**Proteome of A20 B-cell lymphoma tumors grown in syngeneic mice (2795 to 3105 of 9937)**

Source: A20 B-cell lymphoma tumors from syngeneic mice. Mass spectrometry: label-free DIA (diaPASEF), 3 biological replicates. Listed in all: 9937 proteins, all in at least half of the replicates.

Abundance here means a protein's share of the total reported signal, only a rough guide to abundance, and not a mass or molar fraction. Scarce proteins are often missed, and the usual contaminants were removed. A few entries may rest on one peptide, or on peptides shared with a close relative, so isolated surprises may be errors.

symbol,protein_id,amount (ppm)
Rif1,Q6PR54,47
Wipi2,Q80W47,47
Casp8,O89110,47
Bag1,Q60739,47
Fbxo22,Q78JE5,47
Ube2z,Q3UE37,46
Psen1,P49769,46
Parl,Q5XJY4,46
Lclat1,Q3UN02,46
Coq8b,Q566J8,46
Rel,P15307,46
Stom,P54116,46
Isoc2a,P85094,46
Nxt2,Q3UNA4,46
Setd7,Q8VHL1,46
Nit2,Q9JHW2,46
Nif3l1,Q9EQ80,46
Rab8a,P55258,46
Rpl32-ps,P17932,46
Btk,P35991,46
Ctr9,Q62018,46
Flii,Q9JJ28,46
Zc3hc1,Q80YV2,46
Vps16,Q920Q4,46
Arrb2,Q91YI4,46
Crebbp,P45481,46
Tmem106b,Q80X71,46
Med21,Q9CQ39,46
Slc43a2,Q8CGA3,46
Nt5c3a,Q9D020,46
Alg8,Q6P8H8,46
Vasp,P70460,46
Eppk1,Q8R0W0,46
Lamtor5,Q9D1L9,46
Mtnd4,P03911,46
Cav1,P49817,46
Git2,Q9JLQ2,46
Ndufaf1,Q9CWX2,46
Fmr1,P35922,46
Mms19,Q9D071,46
Pqbp1,Q91VJ5,46
Phc2,Q9QWH1,45
Bccip,Q9CWI3,45
Rps6kb1,Q8BSK8,45
Ugt1a7,Q6ZQM8,45
Nol8,Q3UHX0,45
Itprip,Q3TNL8,45
Cab39l,Q9DB16,45
Rbm27,Q5SFM8,45
Fscn1,Q61553,45
Slc44a1,Q6X893,45
Strn4,P58404,45
H60b,B1B212,45
Clp1,Q99LI9,45
Rasa3,Q60790,45
Cdk2ap1/Cdk2ap2,O35207,45
Cand2,Q6ZQ73,45
Irag2,Q60664,45
Vps39,Q8R5L3,45
Plekho2,Q8K124,45
Srpk2,O54781,45
Polr2l,P62876,45
Pdxp,P60487,45
Eif2b2,Q99LD9,45
Comt,O88587,45
Lnpk,Q7TQ95,45
Rpf1,Q7TND5,45
Cops6,O88545,45
Ctps2,P70303,45
Ctdnep1,Q3TP92,45
Slc44a2,Q8BY89,45
Tmod1,P49813,45
Cnot9,Q9JKY0,45
Gfus,P23591,45
Rnf40,Q3U319,44
Aspn,Q99MQ4,44
Max,P28574,44
Ccdc124,Q9D8X2,44
Mrpl3,Q99N95,44
Pkn1,P70268,44
Mrpl58,Q8R035,44
Cmc1,Q9CPZ8,44
Atp11c,Q9QZW0,44
Ero1b,Q8R2E9,44
Rab3gap1,Q80UJ7,44
Morf4l2,Q9R0Q4,44
Itga1,Q3V3R4,44
Nol7,Q9D7Z3,44
Wdr6,Q99ME2,44
Cenpe,Q6RT24,44
L2hgdh,Q91YP0,44
Dcaf8,Q8N7N5,44
Kiaa2013,Q91X21,44
Selenoh,Q3UQA7,44
Cyth1,Q9QX11,44
Mpc1,P63030,44
C1galt1,Q9JJ06,44
Selenos,Q9BCZ4,44
Afg2a,Q3UMC0,44
Cdk4,P30285,44
Gclc,P97494,44
Nhej1,Q3KNJ2,44
Rab32,Q9CZE3,44
Ptma,P26350,44
Atad2,Q8CDM1,44
Rufy1,Q8BIJ7,44
Mov10,P23249,44
Brd4,Q9ESU6,44
Fadd,Q61160,44
Lin7c,O88952,44
Plpbp,Q9Z2Y8,44
Qrsl1,Q9CZN8,44
Chaf1b,Q9D0N7,44
Huwe1,Q7TMY8,44
Gtf2a2,Q80ZM7,44
Ankrd17,Q99NH0,44
Pdap1,Q3UHX2,44
Rab3gap2,Q8BMG7,44
Ndufaf4,Q9D1H6,44
Hspa13,Q8BM72,43
Pin4,Q9CWW6,43
Znf622,Q91VY9,43
Pdcl3,Q8BVF2,43
Mrpl48,Q8JZS9,43
Nedd8,P29595,43
Nub1,P54729,43
Trpv2,Q9WTR1,43
Ctc1,Q5SUQ9,43
Rassf2,Q8BMS9,43
Rcor1,Q8CFE3,43
Gmppa,Q922H4,43
Acot13,Q9CQR4,43
Nhlrc2,Q8BZW8,43
Ccdc86,Q9JJ89,43
Eny2,Q9JIX0,43
Dpagt1,P42867,43
Gstz1,Q9WVL0,43
Sec24a,Q3U2P1,43
Mrpl10,Q3TBW2,43
Cbr4,Q91VT4,43
Pip4k2c,Q91XU3,43
Fam3c,Q91VU0,43
Ptgr2,Q8VDQ1,43
Nadk2,Q8C5H8,43
Crocc,Q8CJ40,43
Pdcd4,Q61823,43
Dnaaf10,Q8BGF3,43
Clybl,Q8R4N0,43
Ubac2,Q8R1K1,43
Eefsec,Q9JHW4,43
Prcp,Q7TMR0,43
Clk4,O35493,43
Stx5,Q8K1E0,43
Mien1,Q9CQ86,43
Htatip2,Q9Z2G9,43
Cirbp,P60824,43
Eno3,P21550,43
Pym1,Q8CHP5,43
Jtb,O88824,43
Cwc22,Q8C5N3,43
Nck1,Q99M51,42
Ecsit,Q9QZH6,42
Mpeg1,A1L314,42
Cnpy4,Q8BQ47,42
Noa1,Q9JJG9,42
Ngp,O08692,42
Timeless,Q9R1X4,42
Rabggta,Q9JHK4,42
Pls3,Q99K51,42
Fam20b,Q8VCS3,42
Usp24,B1AY13,42
Gmds,Q8K0C9,42
Abcf3,Q8K268,42
Pak1ip1,Q9DCE5,42
Ptpn2,Q06180,42
Hsbp1,Q9CQZ1,42
Rock2,P70336,42
Ehhadh,Q9DBM2,42
Morc2a,Q69ZX6,42
Rpp30,O88796,42
Smg7,Q5RJH6,42
Fkbp10,Q61576,42
Usp19,Q3UJD6,42
Atp6v1b1,Q91YH6,42
Gpkow,Q56A08,42
Dera,Q91YP3,42
Ccm2,Q8K2Y9,42
Vps36,Q91XD6,42
Anks1a,P59672,42
Rbm42,Q91V81,42
Hbs1l,Q69ZS7,42
Phf10,Q9D8M7,42
Gdi1,P50396,42
Trappc4,Q9ES56,42
Wdr89,Q9D0R9,42
Gcsh,Q91WK5,42
Eif2b4,Q61749,41
Slc12a2,P55012,41
Dip2b,Q3UH60,41
Mapk14,P47811,41
Lsm5,P62322,41
Mrpl27,Q99N92,41
Dmac2,Q9D7K5,41
Pik3c3,Q6PF93,41
Trappc5,Q9CQA1,41
Galnt2,Q6PB93,41
Gnaz,O70443,41
Smad2,Q62432,41
Kdsr,Q6GV12,41
C4b,P01029,41
Gnl2,Q99LH1,41
Lipe,P54310,41
Ikbkb,O88351,41
Tmem30a,Q8VEK0,41
Irf5,P56477,41
Mtpap,Q9D0D3,41
Serpina3g,Q5I2A0,41
Med17,Q8VCD5,41
Adprs,Q8CG72,41
Acad8,Q9D7B6,41
Ppp4r3a,Q6P2K6,41
Trmt61a,Q80XC2,41
Hdhd5,Q91WM2,41
Htatsf1,Q8BGC0,41
Prelp,Q9JK53,41
Ccnk,O88874,41
Aim2,Q91VJ1,41
Hbb-y,P02104,41
Rap1gds1,E9Q912,41
Orc4,O88708,41
Zc3h15,Q3TIV5,41
Tp53,P02340,41
Ddx31,Q6NZQ2,41
Ccdc12,Q8R344,41
Rfc1,P35601,41
Ano6,Q6P9J9,41
Fcer1g,P20491,41
Slc6a9,P28571,41
Chmp5,Q9D7S9,41
Irf2bp1,Q8R3Y8,41
Slc12a9,Q99MR3,41
Dpp7,Q9ET22,41
Atp6ap1,Q9R1Q9,41
Mef2a,Q60929,41
Sun2,Q8BJS4,41
Golga5,Q9QYE6,41
Vmp1,Q99KU0,41
Fcrl1,Q8R4Y0,40
Adipoq,Q60994,40
Q8R3Y5,Q8R3Y5,40
Nubp2,Q9R061,40
Cd79b,P15530,40
Dhx29,Q6PGC1,40
Optn,Q8K3K8,40
Sh3kbp1,Q8R550,40
Nudcd3,Q8R1N4,40
Psmf1,Q8BHL8,40
Psmb7,P70195,40
Inpp5k,Q8C5L6,40
Enoph1,Q8BGB7,40
Polr1g,Q76KJ5,40
Hdhd2,Q3UGR5,40
Tlr9,Q9EQU3,40
Strn3,Q9ERG2,40
Rbm12,Q8R4X3,40
Lrrc7,Q80TE7,40
Rbm12b2,Q66JV4,40
Carm1,Q9WVG6,40
Ciao1,Q99KN2,40
Lgals9,O08573,40
Malsu1,Q9CWV0,40
Helz2,E9QAM5,40
Hgs,Q99LI8,40
Ttc1,Q91Z38,40
Spin1,Q61142,40
C1qb,P14106,40
Wdfy1,E9Q4P1,40
Baz2a,Q91YE5,40
Ephx1,Q9D379,40
Myo6,Q64331,40
Adnp,Q9Z103,40
Brat1,Q8C3R1,40
Timmdc1,Q8BUY5,40
Cactin,Q9CS00,40
Wdr26,Q8C6G8,40
Rexo4,Q6PAQ4,40
Ric8a,Q3TIR3,40
Ovca2,Q9D7E3,39
Itgam,P05555,39
Atg7,Q9D906,39
Anapc5,Q8BTZ4,39
Aco1,P28271,39
Urod,P70697,39
Stat2,Q9WVL2,39
Cpne1,Q8C166,39
Rnf121,Q8R1Z9,39
Tmem123,Q91Z22,39
Efr3a,Q8BG67,39
Gng2,P63213,39
Map3k5,O35099,39
Pttg1ip,Q8R143,39
Ppic,P30412,39
Tekt4,Q149S1,39
Znrd2,P56873,39
Pigb,Q9JJQ0,39
Stx18,Q8VDS8,39
Dph7,Q9CYU6,39
Sugp1,Q8CH02,39
Abcd3,P55096,39
Pdxk,Q8K183,39
Tmem254,P0DN89,39